Title: Sus scrofa FSTL1 – Follistatin-related protein 1

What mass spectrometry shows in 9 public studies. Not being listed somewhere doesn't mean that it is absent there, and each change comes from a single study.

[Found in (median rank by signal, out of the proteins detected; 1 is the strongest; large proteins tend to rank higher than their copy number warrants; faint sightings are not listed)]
• cerebrospinal fluid; #180 of 740 (1 study)
• granulosa cells; #590 of 3100 (1 study)
• blood plasma; #460 of 1000 (1 study)
• airway leukocytes; #1300 of 2400 (1 study)
• anterior pituitary cells; #2500 of 6400 (1 study)
• lung; #2100 of 4200 (2 studies, 1300 to 2900)
• endometrium; #3200 of 5100 (1 study)

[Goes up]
• abdominal sepsis with early APRV vs sham laparotomy [blood plasma of female Yorkshire pigs depleted of abundant proteins, 36 h into the experiment]: 1.7x (n=4)
• Duchenne muscular dystrophy model (DMD exon 52 deletion) vs wild type [skeletal muscle (tibialis cranialis) of 3.5-month-old pigs]: 3.7x (n=3)